**JEQ12_010399 (Uncharacterized protein), Ovis aries**

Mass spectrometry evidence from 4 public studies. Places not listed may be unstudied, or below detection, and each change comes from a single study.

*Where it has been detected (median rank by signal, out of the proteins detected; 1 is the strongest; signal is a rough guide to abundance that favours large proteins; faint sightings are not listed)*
  liver; #97 of 4800 (1 study)
  lymphatic muscle cells; #82 of 770 (1 study)
  sperm; #370 of 580 (1 study)

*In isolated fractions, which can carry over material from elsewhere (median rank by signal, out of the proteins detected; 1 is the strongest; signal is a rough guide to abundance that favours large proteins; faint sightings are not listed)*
  amniotic epithelial cells, culture medium; #36 of 2400 (1 study)
  amniotic epithelial cells, microvesicle-depleted culture medium; #390 of 2100 (1 study)